**cut6 – Acetyl-CoA carboxylase in Schizosaccharomyces pombe**

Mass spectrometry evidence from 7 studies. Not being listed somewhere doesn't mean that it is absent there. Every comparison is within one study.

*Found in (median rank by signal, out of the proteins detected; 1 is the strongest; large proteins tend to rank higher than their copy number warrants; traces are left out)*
- cultured cells	no. 64 of 1800 (4 studies, 35 to 220)

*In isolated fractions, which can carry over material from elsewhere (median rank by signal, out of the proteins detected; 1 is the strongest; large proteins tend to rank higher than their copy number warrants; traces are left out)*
- cultured cells, culture medium	no. 410 of 2800 (1 study)

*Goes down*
- Schizosaccharomyces pombe whole-cell lysates; phosphate-free medium for 24 h vs before starvation: 1.3-fold

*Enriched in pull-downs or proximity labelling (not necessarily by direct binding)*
- anti-GFP pull-downs from Schizosaccharomyces pombe cells; Epe1-GFP pull-down vs untagged control: 2.1-fold (n=3)